Proteome of mouse brain after experimental stroke and PBS treatment (1 to 213 of 5768)

Mice underwent middle cerebral artery occlusion, a standard model of ischemic stroke, and received PBS as the control for treatment with SARS-CoV-2 spike protein. Brain tissue was collected, and proteins were extracted and measured by label-free data-independent mass spectrometry.

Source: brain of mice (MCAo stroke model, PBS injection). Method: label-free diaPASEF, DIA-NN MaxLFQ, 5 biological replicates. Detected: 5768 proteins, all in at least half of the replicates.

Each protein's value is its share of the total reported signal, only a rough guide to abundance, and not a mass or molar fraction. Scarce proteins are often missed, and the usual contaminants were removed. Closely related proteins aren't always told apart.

1. Stxbp1, Syntaxin-binding protein 1  0.85%
2. Pkm, Pyruvate kinase PKM  0.6%
3. Atp5f1b, ATP synthase F(1) complex catalytic subunit beta, mitochondrial  0.54%
4. Cnp, 2',3'-cyclic-nucleotide 3'-phosphodiesterase  0.53%
5. Glul, Glutamine synthetase  0.51%
6. Actb/Actg1, Actin, cytoplasmic 1  0.51%
7. H2bc7/H2bc14/H2bc18/…, Histone H2B type 1-F/J/L  0.51%
8. Tubb1/Tubb4b/Tubb5/…, Tubulin beta-1 chain  0.5%
9. Mbp, Myelin basic protein  0.5%
10. Tubb4a, Tubulin beta-4A chain  0.47%
11. Aco2, Aconitate hydratase, mitochondrial  0.47%
12. H2ac21, Histone H2A type 2-B  0.46%
13. Mif, Macrophage migration inhibitory factor  0.46%
14. H4c1, Histone H4  0.46%
15. Syn1, Synapsin-1  0.43%
16. Tuba3a/Tuba4a/Tuba8, Tubulin alpha-3 chain  0.43%
17. Dpysl2, Dihydropyrimidinase-related protein 2  0.43%
18. Eef1a1/Eef1a2, Elongation factor 1-alpha 1  0.43%
19. Gnao1, Guanine nucleotide-binding protein G(o) subunit alpha  0.43%
20. Cltc, Clathrin heavy chain 1  0.41%
21. Mdh1, Malate dehydrogenase, cytoplasmic  0.41%
22. Eef1a2, Elongation factor 1-alpha 2  0.41%
23. Eno1, Alpha-enolase  0.41%
24. Pgk2/Pgk1, Phosphoglycerate kinase 2  0.39%
25. Hspa8, Heat shock cognate 71 kDa protein  0.39%
26. Atp5f1a, ATP synthase F(1) complex subunit alpha, mitochondrial  0.38%
27. Thy1, Thy-1 membrane glycoprotein  0.37%
28. Aldoa, Fructose-bisphosphate aldolase A  0.36%
29. Mdh2, Malate dehydrogenase, mitochondrial  0.36%
30. Hsp90ab1, Heat shock protein HSP 90-beta  0.35%
31. Dnm3, Dynamin-3  0.35%
32. Atp6v1a, V-type proton ATPase catalytic subunit A  0.35%
33. H3-5/H3c1/H3c2/…, Histone H3.3C  0.35%
34. Pfkm, ATP-dependent 6-phosphofructokinase, muscle type  0.35%
35. Gpm6a, Neuronal membrane glycoprotein M6-a  0.35%
36. Ckmt1, Creatine kinase U-type, mitochondrial  0.35%
37. Nsf, Vesicle-fusing ATPase  0.34%
38. Nptn, Neuroplastin  0.34%
39. Plp1, Myelin proteolipid protein  0.33%
40. Atp1a3, Sodium/potassium-transporting ATPase subunit alpha-3  0.33%
41. Atp1b1, Sodium/potassium-transporting ATPase subunit beta-1  0.32%
42. Ubb/Ubc/Rps27a/…, Polyubiquitin-B  0.32%
43. Gna12/Gna13, Guanine nucleotide-binding protein subunit alpha-12  0.32%
44. Sfn/Ywhag/Ywhae/…, 14-3-3 protein sigma  0.32%
45. Dnm1, Dynamin-1  0.31%
46. Tuba1a, Tubulin alpha-1A chain  0.31%
47. Atp4a/Atp1a3/Atp1a2/…, Potassium-transporting ATPase alpha chain 1  0.3%
48. Slc1a2, Excitatory amino acid transporter 2  0.29%
49. Atp1a1, Sodium/potassium-transporting ATPase subunit alpha-1  0.29%
50. Sptan1, Spectrin alpha chain, non-erythrocytic 1  0.29%
51. Ppia, Peptidyl-prolyl cis-trans isomerase A  0.28%
52. Gpi, Glucose-6-phosphate isomerase  0.28%
53. Ldhb, L-lactate dehydrogenase B chain  0.27%
54. Got2, Aspartate aminotransferase, mitochondrial  0.27%
55. Slc25a4, ADP/ATP translocase 1  0.27%
56. Sirpa, Tyrosine-protein phosphatase non-receptor type substrate 1  0.26%
57. Got1, Aspartate aminotransferase, cytoplasmic  0.25%
58. Cs, Citrate synthase, mitochondrial  0.25%
59. Ckb, Creatine kinase B-type  0.25%
60. Rtn3, Reticulon-3  0.25%
61. Tpi1, Triosephosphate isomerase  0.25%
62. Ywhae, 14-3-3 protein epsilon  0.24%
63. Pgk1, Phosphoglycerate kinase 1  0.24%
64. Tuba4a, Tubulin alpha-4A chain  0.23%
65. Actbl2, Beta-actin-like protein 2  0.22%
66. Suclg1, Succinate--CoA ligase [ADP/GDP-forming] subunit alpha, mitochondrial  0.22%
67. Atp1a2, Sodium/potassium-transporting ATPase subunit alpha-2  0.22%
68. Gapdh, Glyceraldehyde-3-phosphate dehydrogenase  0.21%
69. Septin5, Septin-5  0.21%
70. Eno2, Gamma-enolase  0.21%
71. Hsp90aa1, Heat shock protein HSP 90-alpha  0.21%
72. Ppp3ca, Protein phosphatase 3 catalytic subunit alpha  0.2%
73. Syt1, Synaptotagmin-1  0.2%
74. Atp5f1c, ATP synthase F(1) complex subunit gamma, mitochondrial  0.2%
75. Trap1, Heat shock protein 75 kDa, mitochondrial  0.19%
76. Sptbn1, Spectrin beta chain, non-erythrocytic 1  0.19%
77. Ywhab, 14-3-3 protein beta/alpha  0.19%
78. Hbb-b1/Hbb-b2, Hemoglobin subunit beta-1  0.19%
79. Ldha, L-lactate dehydrogenase A chain  0.19%
80. Idh3a, Isocitrate dehydrogenase [NAD] subunit alpha, mitochondrial  0.19%
81. Atp6v1e1, V-type proton ATPase subunit E 1  0.18%
82. Tubb6/Tubb3, Tubulin beta-6 chain  0.18%
83. Atp2b1, Plasma membrane calcium-transporting ATPase 1  0.18%
84. Cox4i1, Cytochrome c oxidase subunit 4 isoform 1, mitochondrial  0.18%
85. Crmp1, Dihydropyrimidinase-related protein 1  0.18%
86. Atp6v1b2, V-type proton ATPase subunit B, brain isoform  0.18%
87. Camk2a, Calcium/calmodulin-dependent protein kinase type II subunit alpha  0.18%
88. Sod2, Superoxide dismutase [Mn], mitochondrial  0.18%
89. Cyc1, Cytochrome c1, heme protein, mitochondrial  0.17%
90. Cadps, Calcium-dependent secretion activator 1  0.17%
91. Hba, Hemoglobin subunit alpha  0.17%
92. Hnrnpa2b1, Heterogeneous nuclear ribonucleoproteins A2/B1  0.17%
93. Tkt, Transketolase  0.17%
94. Pgam1, Phosphoglycerate mutase 1  0.17%
95. Sod1, Superoxide dismutase [Cu-Zn]  0.17%
96. H2az1/H2az2, Histone H2A.Z  0.17%
97. Syn2, Synapsin-2  0.17%
98. Map1lc3a, Microtubule-associated protein 1 light chain 3 alpha  0.17%
99. Ywhaz, 14-3-3 protein zeta/delta  0.17%
100. Septin3, Neuronal-specific septin-3  0.17%
101. Mog, Myelin-oligodendrocyte glycoprotein  0.16%
102. Ina, Alpha-internexin  0.16%
103. Ogdh, 2-oxoglutarate dehydrogenase complex component E1  0.16%
104. Mag, Myelin-associated glycoprotein  0.16%
105. Cntn1, Contactin-1  0.16%
106. Hk1, Hexokinase-1  0.16%
107. Dlg4, Disks large homolog 4  0.16%
108. Pdha1, Pyruvate dehydrogenase E1 component subunit alpha, somatic form, mitochondrial  0.16%
109. Ncam1, Neural cell adhesion molecule 1  0.16%
110. Uchl1, Ubiquitin carboxyl-terminal hydrolase isozyme L1  0.15%
111. Idh3b, Isocitrate dehydrogenase  0.15%
112. Tubb5, Tubulin beta-5 chain  0.15%
113. Uqcrc1, Cytochrome b-c1 complex subunit 1, mitochondrial  0.15%
114. Tubb3, Tubulin beta-3 chain  0.15%
115. Ndufa4, Cytochrome c oxidase subunit NDUFA4  0.15%
116. Nme2, Nucleoside diphosphate kinase B  0.14%
117. Atp6v0a1, V-type proton ATPase 116 kDa subunit a 1  0.14%
118. Vdac2, Non-selective voltage-gated ion channel VDAC2  0.14%
119. Stx1a, Syntaxin-1A  0.14%
120. Cycs, Cytochrome c, somatic  0.14%
121. Cox5a, Cytochrome c oxidase subunit 5A, mitochondrial  0.14%
122. Ahcyl2/Ahcyl1, Putative adenosylhomocysteinase 3  0.14%
123. Hspe1, 10 kDa heat shock protein, mitochondrial  0.14%
124. Prdx5, Peroxiredoxin-5, mitochondrial  0.14%
125. Gda, Guanine deaminase  0.14%
126. Ndufa13, NADH dehydrogenase [ubiquinone] 1 alpha subcomplex subunit 13  0.14%
127. Ndufc2, NADH dehydrogenase [ubiquinone] 1 subunit C2  0.14%
128. Ap2m1, AP-2 complex subunit mu  0.14%
129. Rtn1, Reticulon-1  0.14%
130. Pebp1, Phosphatidylethanolamine-binding protein 1  0.14%
131. Ywhag, 14-3-3 protein gamma  0.14%
132. Cfl1, Cofilin-1  0.13%
133. Dlat, Dihydrolipoyllysine-residue acetyltransferase component of pyruvate dehydrogenase complex, mitochondrial  0.13%
134. Ca2, Carbonic anhydrase 2  0.13%
135. Add2, Beta-adducin  0.13%
136. Ank2, Ankyrin-2  0.13%
137. Phyhip, Phytanoyl-CoA hydroxylase-interacting protein  0.13%
138. Mtco2, Cytochrome c oxidase subunit 2  0.13%
139. Nefl, Neurofilament light polypeptide  0.13%
140. Idh3g, Isocitrate dehydrogenase [NAD] subunit gamma 1, mitochondrial  0.13%
141. Ndufb4, NADH dehydrogenase [ubiquinone] 1 beta subcomplex subunit 4  0.13%
142. Atp5po, ATP synthase peripheral stalk subunit OSCP, mitochondrial  0.13%
143. Tppp, Tubulin polymerization-promoting protein  0.13%
144. Ppp3r1, Calcineurin subunit B type 1  0.13%
145. Slc17a7, Vesicular glutamate transporter 1  0.13%
146. Dld, Dihydrolipoyl dehydrogenase, mitochondrial  0.13%
147. Atp5pd, ATP synthase peripheral stalk subunit d, mitochondrial  0.13%
148. Arpc3, Actin-related protein 2/3 complex subunit 3  0.13%
149. Vdac1, Non-selective voltage-gated ion channel VDAC1  0.12%
150. Dpysl5, Dihydropyrimidinase-related protein 5  0.12%
151. Rpl8, Large ribosomal subunit protein uL2  0.12%
152. Ndufs4, NADH dehydrogenase [ubiquinone] iron-sulfur protein 4, mitochondrial  0.12%
153. Arf5, ADP-ribosylation factor 5  0.12%
154. Fscn1, Fascin  0.12%
155. Pafah1b2, Platelet-activating factor acetylhydrolase IB subunit alpha2  0.12%
156. Mapt, Microtubule-associated protein tau  0.12%
157. Septin11, Septin-11  0.12%
158. Sfxn3, Sideroflexin-3  0.12%
159. Dync1h1, Cytoplasmic dynein 1 heavy chain 1  0.12%
160. Septin7, Septin-7  0.12%
161. Uqcrq, Cytochrome b-c1 complex subunit 8  0.12%
162. Immt, MICOS complex subunit Mic60  0.12%
163. Nefm, Neurofilament medium polypeptide  0.11%
164. Wdr1, WD repeat-containing protein 1  0.11%
165. Sv2a, Synaptic vesicle glycoprotein 2A  0.11%
166. Syp, Synaptophysin  0.11%
167. Mobp, Myelin-associated oligodendrocyte basic protein  0.11%
168. Stx1b, Syntaxin-1B  0.11%
169. Mapk1, Mitogen-activated protein kinase 1  0.11%
170. Gnb5, Guanine nucleotide-binding protein subunit beta-5  0.11%
171. Gdap1l1, Ganglioside-induced differentiation-associated protein 1-like 1  0.11%
172. Cbr1, Carbonyl reductase [NADPH] 1  0.11%
173. Dmtn, Dematin  0.1%
174. Ncdn, Neurochondrin  0.1%
175. Tnr, Tenascin-R  0.1%
176. Coro1a, Coronin-1A  0.1%
177. Aldoc, Fructose-bisphosphate aldolase C  0.1%
178. Ndufa12, NADH dehydrogenase [ubiquinone] 1 alpha subcomplex subunit 12  0.1%
179. Prps1, Ribose-phosphate pyrophosphokinase 1  0.1%
180. Calr, Calreticulin  0.1%
181. Scrn1, Secernin-1  0.1%
182. Rps18, Small ribosomal subunit protein uS13  0.099%
183. Syngap1, Ras/Rap GTPase-activating protein SynGAP  0.098%
184. Pfkp, ATP-dependent 6-phosphofructokinase, platelet type  0.098%
185. Pacsin1, Protein kinase C and casein kinase substrate in neurons protein 1  0.098%
186. Sptbn2, Spectrin beta chain  0.097%
187. Kras, GTPase KRas  0.096%
188. Ndufs1, NADH-ubiquinone oxidoreductase 75 kDa subunit, mitochondrial  0.096%
189. Sdhb, Succinate dehydrogenase [ubiquinone] iron-sulfur subunit, mitochondrial  0.095%
190. Cadm3, Cell adhesion molecule 3  0.095%
191. Nme1, Nucleoside diphosphate kinase A  0.095%
192. Snca, Alpha-synuclein  0.095%
193. Hspa9, Stress-70 protein, mitochondrial  0.094%
194. Slc12a5, Solute carrier family 12 member 5  0.094%
195. Fh, Fumarate hydratase, mitochondrial  0.094%
196. Cox6c, Cytochrome c oxidase subunit 6C  0.093%
197. Rab10, Ras-related protein Rab-10  0.093%
198. Uqcrc2, Cytochrome b-c1 complex subunit 2, mitochondrial  0.093%
199. Hspd1, 60 kDa heat shock protein, mitochondrial  0.093%
200. Gstm1, Glutathione S-transferase Mu 1  0.091%
201. Atp6v0d1, V-type proton ATPase subunit d 1  0.091%
202. Slc25a22, Mitochondrial glutamate carrier 1  0.091%
203. Fabp3, Fatty acid-binding protein, heart  0.091%
204. Cox6b1, Cytochrome c oxidase subunit 6B1  0.09%
205. Ap2s1, AP-2 complex subunit sigma  0.09%
206. Rpl15, Large ribosomal subunit protein eL15  0.089%
207. Hnrnpa3, Heterogeneous nuclear ribonucleoprotein A3  0.088%
208. Snap25, Synaptosomal-associated protein 25  0.088%
209. Park7, Parkinson disease protein 7 homolog  0.088%
210. Sv2b, Synaptic vesicle glycoprotein 2B  0.088%
211. Prdx6, Peroxiredoxin-6  0.086%
212. Ywhah, 14-3-3 protein eta  0.086%
213. Rpl10l/Rpl10, Large ribosomal subunit protein uL16-like  0.086%

The top of the list is typical brain: synaptic proteins (syntaxin-binding protein 1, synapsin-1, dynamins, NSF), myelin proteins, the astrocyte proteins glutamine synthetase and EAAT2, and glycolytic and mitochondrial enzymes.